Title: Proteus mirabilis lipA (Lipoyl synthase)

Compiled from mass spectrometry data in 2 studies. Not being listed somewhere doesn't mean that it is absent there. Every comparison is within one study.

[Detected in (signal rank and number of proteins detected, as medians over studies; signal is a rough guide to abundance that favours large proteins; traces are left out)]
• cultured cells — rank 410 of 1700 (1 study)
• biofilm (Proteus mirabilis with Enterococcus faecalis) — rank 3000 of 5000 (1 study)
• biofilm (Proteus mirabilis with Escherichia coli with Enterococcus faecalis) — rank 3600 of 5700 (1 study)
• biofilm (Proteus mirabilis with Escherichia coli) — rank 3600 of 5300 (1 study)